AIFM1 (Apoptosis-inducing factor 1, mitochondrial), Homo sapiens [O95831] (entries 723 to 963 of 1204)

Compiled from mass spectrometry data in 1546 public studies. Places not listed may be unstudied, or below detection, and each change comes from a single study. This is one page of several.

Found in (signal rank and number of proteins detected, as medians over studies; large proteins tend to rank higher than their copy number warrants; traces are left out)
brain organoids (Homo sapiens with Oropouche virus) [no. 1400 of 5200 (1 study)]
white matter [no. 1000 of 3100 (4 studies, 800 to 1500)]
JSQ-3 cells [no. 1100 of 3300 (1 study)]
skin organoid epidermis [no. 1600 of 7100 (1 study)]
SCC-25 cells [no. 1100 of 3300 (1 study)]
ReN-derived astrocytes [no. 910 of 2300 (1 study)]
neural stem cell spheroids [no. 970 of 2600 (1 study)]
EBC-1 cells [no. 1300 of 5000 (2 studies, 1200 to 1500)]
HGEK-16 gingival keratinocytes (Homo sapiens with Aggregatibacter aphrophilus) [no. 1100 of 3300 (1 study)]
CFPAC-1 cells [no. 890 of 2200 (2 studies)]
vertebral bone marrow [no. 530 of 760 (1 study)]
macrophages [no. 1100 of 3600 (2 studies, 780 to 1500)]
pancreatic islets [no. 1300 of 4700 (3 studies, 480 to 1300)]
OKF6/TERT1 cells [no. 1200 of 4100 (1 study)]
pancreatic stroma [no. 860 of 2000 (1 study)]
double-positive cells [no. 1500 of 5800 (1 study)]
skin fibroblasts [no. 1200 of 3900 (8 studies, middle half 870 to 1300)]
cardiac endothelial cells [no. 1800 of 8400 (1 study)]
B cells [no. 1000 of 2900 (3 studies, 560 to 1100)]
blood neutrophils [no. 1200 of 3800 (9 studies, middle half 1200 to 1500)]
lung alveoli [no. 800 of 1700 (1 study)]
meninges [no. 1000 of 2800 (2 studies, 910 to 1100)]
HT-1080 cells [no. 1400 of 5000 (5 studies, 670 to 1700)]
U2OS cells [no. 1300 of 4800 (20 studies, middle half 850 to 1600)]
neuroepithelial stem cells [no. 1100 of 3200 (1 study)]
BeWo b30 cells [no. 1200 of 4000 (1 study)]
OSU-CLL cells [no. 560 of 840 (1 study)]
bronchial epithelial cells (Homo sapiens with Severe acute respiratory syndrome coronavirus 2) [no. 1400 of 5400 (1 study)]
bronchial epithelial cells (Homo sapiens with Severe acute respiratory syndrome-related coronavirus) [no. 1400 of 5400 (1 study)]
RT-112 cells [no. 1000 of 2600 (2 studies, 470 to 1500)]
esophageal epithelium [no. 990 of 2500 (1 study)]
outer annulus fibrosus [no. 770 of 1500 (1 study)]
hematopoietic stem cells [no. 1200 of 3500 (1 study)]
HD-MB03 cells [no. 1300 of 4300 (2 studies, 990 to 1600)]
dentate gyrus [no. 1400 of 4900 (1 study)]
teratoma [no. 1200 of 3400 (1 study)]
liver endothelial cells [no. 1800 of 8400 (1 study)]
RPE1 cells [no. 1100 of 3000 (5 studies, 880 to 1800)]
lung endothelial cells [no. 1800 of 8500 (1 study)]
MO3.13 cells [no. 860 of 1800 (4 studies, 760 to 1100)]
colon cancer cells [no. 1600 of 6100 (1 study)]
WI-38 cells [no. 1000 of 2500 (1 study)]
uterosacral ligament [no. 600 of 870 (1 study)]
IMR-90 cells [no. 1800 of 7500 (1 study)]
placenta [no. 810 of 1600 (3 studies, 470 to 840)]
lung microvascular endothelial cells [no. 1400 of 4600 (1 study)]
EGI-1 cells [no. 1600 of 5800 (1 study)]
skeletal muscle organoids [no. 620 of 920 (1 study)]
endometrial stromal cells [no. 730 of 1300 (1 study)]
telencephalic organoids [no. 1600 of 5900 (1 study)]
inner annulus fibrosus [no. 640 of 970 (1 study)]
aortic endothelial cells [no. 1600 of 6100 (2 studies, 1300 to 2000)]
cartilage chondrocytes [no. 1200 of 3100 (1 study)]
SK-MEL-147 cells [no. 1900 of 8000 (1 study)]
LN-18 cells [no. 1000 of 2300 (1 study)]
internal thoracic artery endothelial cells [no. 1200 of 3000 (1 study)]
perirhinal cortex [no. 1500 of 4900 (1 study)]
brain endothelial cells [no. 1900 of 8500 (1 study)]
HPAC cells [no. 1000 of 2400 (3 studies, 890 to 1700)]
HLE-B3 cells [no. 1400 of 4600 (1 study)]
AGS cells [no. 1500 of 5300 (3 studies, 1300 to 1600)]
endometrial organoids [no. 690 of 1100 (1 study)]
kidney endothelial cells [no. 2000 of 8500 (1 study)]
brain [no. 1500 of 4700 (5 studies, 550 to 2300)]
occipital cortex [no. 1300 of 3800 (1 study)]
articular chondrocytes [no. 1800 of 7200 (1 study)]
cortical neurons [no. 1000 of 2200 (1 study)]
RPTEC/TERT1 cells [no. 1200 of 3300 (2 studies, 1100 to 1400)]
BJ-5ta cells [no. 1700 of 6400 (1 study)]
kidney organoids [no. 1300 of 3800 (2 studies, 500 to 2200)]
gastric tumor tissue immune cells [no. 880 of 1600 (1 study)]
iPSC-derived astrocytes (Homo sapiens with JC polyomavirus) [no. 1900 of 7600 (1 study)]
mesangial cells [no. 1800 of 6800 (1 study)]
iPSC-derived midbrain progenitor cells [no. 1800 of 6700 (1 study)]
HFF cells infected with parasites (Toxoplasma gondii with Homo sapiens) [no. 1400 of 4000 (1 study)]
bile [no. 990 of 2000 (2 studies, 950 to 1000)]
lymph node perfusate [no. 840 of 1500 (1 study)]
epidermis of skin equivalent [no. 1300 of 3700 (1 study)]
786-O cells [no. 960 of 1900 (2 studies)]
myoblasts [no. 1100 of 2700 (2 studies, 950 to 1300)]
IMR-32 cells [no. 1300 of 3200 (1 study)]
intracellular in epithelial cells (Pseudomonas aeruginosa with Homo sapiens) [no. 1500 of 4200 (1 study)]
decidua [no. 980 of 1900 (1 study)]
adipose-derived stem cells [no. 1200 of 3100 (1 study)]
amygdala [no. 930 of 1700 (1 study)]
HEL cells [no. 1700 of 5500 (1 study)]
cortical plate [no. 1200 of 2600 (1 study)]
NBL-S cells [no. 1400 of 3900 (1 study)]
intervertebral disc [no. 860 of 1400 (1 study)]
SGBS preadipocytes [no. 1200 of 2600 (1 study)]
appendix [no. 1100 of 2000 (1 study)]
myoblasts (Homo sapiens with Zika virus) [no. 1400 of 3300 (1 study)]
carotid artery [no. 1100 of 2200 (1 study)]
NCI-H1650 cells [no. 1400 of 3300 (1 study)]
gastric tumor stroma [no. 940 of 1500 (1 study)]
ChiPS4 cells [no. 1500 of 3900 (1 study)]
frontal lobe [no. 1300 of 3000 (1 study)]
neutrophils [no. 1300 of 3100 (4 studies, 410 to 1600)]
infrarenal aorta [no. 1200 of 2300 (1 study)]
NLF cells [no. 1500 of 3600 (1 study)]
meibomian gland carcinoma cells [no. 1500 of 3800 (1 study)]
epithelial cells [no. 1300 of 2900 (1 study)]
aortic valve [no. 1600 of 3800 (1 study)]
lymph node [no. 1100 of 2000 (1 study)]
HFF-1 cells (Homo sapiens with Monkeypox virus) [no. 1400 of 3000 (1 study)]
melanoma tumor [no. 1300 of 2700 (1 study)]
carotid atherosclerotic plaque [no. 1700 of 4400 (1 study)]
SQ20B cells [no. 1500 of 3200 (1 study)]
BT40 cells [no. 1800 of 4600 (1 study)]
mature scar [no. 980 of 1400 (1 study)]
trigeminal ganglion [no. 1300 of 2300 (1 study)]
intestine [no. 1300 of 2400 (2 studies, 1200 to 1400)]
sputum [no. 1300 of 2200 (2 studies)]
HMEC-1 cells [no. 1600 of 3300 (1 study)]
LNCaP-abl cells [no. 1200 of 1900 (1 study)]
stem cell-derived islets [no. 1900 of 4700 (1 study)]
pancreatic tumor stroma [no. 1200 of 1900 (1 study)]
BEAS-2B cells [no. 1400 of 2500 (3 studies, 630 to 1500)]
dental pulp stem cells [no. 1900 of 4400 (1 study)]
ES-2 cells [no. 2100 of 4800 (1 study)]
bone marrow mesenchymal progenitor cells [no. 1800 of 3500 (1 study)]
epidermis [no. 1600 of 2600 (1 study)]
urine [no. 1500 of 2300 (1 study)]
femoral artery [no. 1900 of 3600 (1 study)]
ventricular zone [no. 1700 of 2600 (1 study)]
temporal lobe [no. 2000 of 3800 (1 study)]
HEK293A cells [no. 2200 of 4400 (1 study)]
uterine fluid [no. 1700 of 2400 (1 study)]
iPSC-derived myoblasts [no. 2700 of 5700 (1 study)]
stratum corneum [no. 2200 of 3500 (1 study)]
parietal cortex [no. 2300 of 3700 (1 study)]
spleen [no. 2200 of 3200 (1 study)]

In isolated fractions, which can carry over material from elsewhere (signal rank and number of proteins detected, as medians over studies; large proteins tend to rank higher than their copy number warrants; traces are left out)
K562 cells, mitochondria [no. 30 of 3100 (1 study)]
HEK293T cells, gel filtration complex fractions [no. 37 of 1500 (1 study)]
kidney tubulointerstitium, cellular fraction [no. 46 of 2000 (1 study)]
glomerulus, cellular fraction [no. 50 of 2300 (1 study)]
K562 cells, lysosomes [no. 65 of 3700 (1 study)]
SH-SY5Y cells, mitochondria [no. 58 of 3000 (1 study)]
HEK293 cells, mitochondria [no. 59 of 2900 (7 studies, 20 to 160)]
induced pluripotent stem cells, mitochondria-enriched membranes [no. 67 of 3300 (1 study)]
HCT116 cells, mitochondria [no. 55 of 1900 (2 studies, 35 to 75)]
retinal pigment epithelium, mitochondria-enriched fraction [no. 87 of 4100 (1 study)]
K562 cells, mitochondria insoluble fraction [no. 73 of 2700 (1 study)]
HEK293T cells, mitochondria [no. 75 of 2800 (3 studies, 38 to 78)]
liver, microsomes [no. 100 of 3800 (1 study)]
liver, low-speed pellet [no. 100 of 3600 (1 study)]
MCF7 cells, membrane and organelle fraction [no. 77 of 1800 (1 study)]
HAP1 cells, mitochondria [no. 100 of 2700 (1 study)]
Huh7 cells, cytoplasm [no. 160 of 5700 (1 study)]
HepG2 cells, mitochondria [no. 98 of 1700 (1 study)]
liver, mitochondria [no. 55 of 480 (1 study)]
glioblastoma cells, mitochondria-associated membranes [no. 230 of 7500 (1 study)]
PC-3 cells, membranes [no. 190 of 4600 (1 study)]
U2OS cells, mitochondria [no. 140 of 2100 (1 study)]
adipocytes, mitochondria [no. 140 of 2000 (1 study)]
glioblastoma cells, culture medium [no. 150 of 2300 (1 study)]
Huh7 cells, culture medium [no. 120 of 1400 (1 study)]
fibroblasts, mitochondria [no. 160 of 2300 (1 study)]
retina, RIPA buffer extract [no. 240 of 4600 (1 study)]
HEK293F cells, microsomes [no. 220 of 3500 (1 study)]
metastatic melanoma tissue, extracellular vesicles [no. 300 of 6000 (1 study)]
skeletal muscle, mitochondria-enriched fraction [no. 130 of 1100 (1 study)]
angular gyrus, sarkosyl-insoluble fraction [no. 350 of 7500 (1 study)]
HEK293 cells, soluble fraction [no. 270 of 4300 (1 study)]
substantia nigra, synaptosomes [no. 130 of 1100 (1 study)]
NCCIT cells, membranes [no. 240 of 3400 (1 study)]
fibroblasts, organelles [no. 350 of 6700 (1 study)]
MDA-MB-231 cells, membranes [no. 280 of 4300 (1 study)]
MOLM-13 cells, mitochondria [no. 210 of 2100 (1 study)]
HAP1 cells, nucleus [no. 230 of 2400 (1 study)]
HEK293 cells, nucleoplasm [no. 290 of 3700 (2 studies, 160 to 420)]
SK-N-AS cells, plasma membrane [no. 310 of 4400 (1 study)]
MCF7 cells, nucleus [no. 150 of 980 (1 study)]
MIA PaCa-2 cells, membranes [no. 230 of 2300 (1 study)]
HEK293T cells, mitoribosomes [no. 120 of 580 (1 study)]
K562 cells, mitochondria soluble fraction [no. 230 of 2200 (1 study)]
liver, RIPA-soluble fraction [no. 230 of 2200 (1 study)]
cerebral cortex, synaptoneurosomes [no. 380 of 5400 (1 study)]
SK-BR-3 cells, membranes [no. 260 of 2500 (1 study)]
retina, lysis buffer extract [no. 340 of 4400 (1 study)]
U2OS cells, mitochondrial membranes [no. 320 of 3600 (1 study)]
K562 cells, NP-40-soluble fraction [no. 400 of 5400 (1 study)]
DiFi cells, supermeres [no. 180 of 1100 (2 studies, 96 to 270)]
NCI-H358 tumoroids, extracellular matrix extract [no. 280 of 2500 (1 study)]
C-33 A cells, cytoplasm [no. 270 of 2300 (1 study)]
fibroblasts, organelles (Homo sapiens with Murine respirovirus) [no. 470 of 6700 (1 study)]
umbilical vein endothelial cells, mitochondria [no. 310 of 2900 (1 study)]
SK-N-BE(2)-C cells, plasma membrane [no. 410 of 4900 (1 study)]
RKO cells, culture medium [no. 280 of 2200 (1 study)]
LAPC-4 cells, extracellular vesicles [no. 450 of 5600 (1 study)]
kidney tubulointerstitium, extracellular matrix-enriched fraction [no. 240 of 1500 (1 study)]
spinal cord, synaptoneurosomes [no. 460 of 5500 (1 study)]
HEK293T cells, FUS droplets [no. 300 of 2400 (1 study)]
hippocampus, RIPA buffer extract [no. 410 of 4200 (1 study)]
skin, amyloid fibril extract [no. 280 of 1900 (1 study)]
gastric mucus, mucus [no. 210 of 970 (1 study)]
apoptotic bodies, extracellular vesicles [no. 320 of 2200 (1 study)]
N/TERT keratinocytes, cell surface [no. 360 of 2800 (1 study)]
fetal cortex cerebroids, soluble ECM fraction [no. 360 of 2800 (1 study)]
kidney organoids, cellular fraction [no. 440 of 4100 (1 study)]
lung cancer cell lines, culture medium [no. 440 of 4100 (1 study)]
LS1034 cells, culture medium [no. 530 of 5700 (1 study)]
H1703 cells, culture medium [no. 230 of 1100 (1 study)]
Kelly cells, plasma membrane [no. 410 of 3400 (1 study)]
iPSC-derived cortical neurons, insoluble fraction [no. 400 of 3200 (1 study)]
U2OS cells, mitochondria-enriched membranes [no. 440 of 3900 (1 study)]
fibroblasts, nucleus (Homo sapiens with Murine respirovirus) [no. 590 of 6600 (1 study)]
KBM-7 cells, chromatin [no. 410 of 3200 (1 study)]
fibroblasts, nucleus [no. 590 of 6600 (1 study)]
pancreatic cancer cell lines, culture medium [no. 470 of 4100 (1 study)]
stomach, ultrafiltrate below 10 kDa [no. 300 of 1700 (1 study)]
K562 cells, lysosomal insoluble fraction [no. 460 of 3600 (1 study)]
HEK293T cells, lysosomes [no. 400 of 2700 (1 study)]
angular gyrus, Sarkosyl-soluble fraction [no. 500 of 4000 (1 study)]
kidney organoids, extracellular matrix [no. 460 of 3500 (1 study)]
adipocytes, culture medium [no. 310 of 1600 (1 study)]
HEK293 cells, exported nanoparticle-condensate complexes [no. 400 of 2500 (1 study)]
colorectal cancer cell lines, culture medium [no. 520 of 4100 (1 study)]
HEK293 cells, culture medium [no. 290 of 1300 (1 study)]
umbilical vein endothelial cells, mitochondria (Homo sapiens with Acinetobacter baumannii) [no. 420 of 2600 (1 study)]
IMR-5 cells, plasma membrane [no. 560 of 4500 (1 study)]
neuroblastoma xenograft, plasma membrane [no. 550 of 4300 (1 study)]
pancreatic cancer cell lines, cell surface [no. 500 of 3600 (1 study)]
AMO-1 cells, cell surface [no. 470 of 3000 (2 studies, 410 to 520)]
HEK293 cells, polysome fractions 9-10 [no. 460 of 2900 (1 study)]
RPMI 8226 cells, cell surface [no. 470 of 2900 (2 studies, 450 to 480)]
HBEC34-KT cells, culture medium [no. 620 of 5000 (1 study)]
KM12L4a cells, culture medium [no. 460 of 2700 (1 study)]
H522 cells, culture medium [no. 310 of 1300 (1 study)]
engineered vascular tissue, soluble extract [no. 800 of 8100 (1 study)]
HL-60 cells, nucleus [no. 330 of 1300 (1 study)]
HCT116 cells, nucleus [no. 590 of 4100 (2 studies, 500 to 670)]
cancer-associated fibroblasts, culture medium [no. 590 of 4100 (1 study)]
HCT116 cells, membranes [no. 530 of 3100 (2 studies, 320 to 730)]
trophectoderm stem cells, nanovesicles [no. 440 of 2100 (1 study)]
rhabdomyosarcoma cells, membranes [no. 660 of 4500 (1 study)]
lung adenocarcinoma cell lines, membranes [no. 460 of 2200 (1 study)]
RPE1 cells, chromatin [no. 680 of 4600 (1 study)]
Jurkat cells, nucleus [no. 440 of 1900 (1 study)]
NCI-H358 cells in decellularized lung scaffold, extracellular matrix extract (Homo sapiens with Rattus norvegicus) [no. 550 of 3000 (1 study)]
IMR-90 cells, soluble fraction [no. 860 of 7100 (1 study)]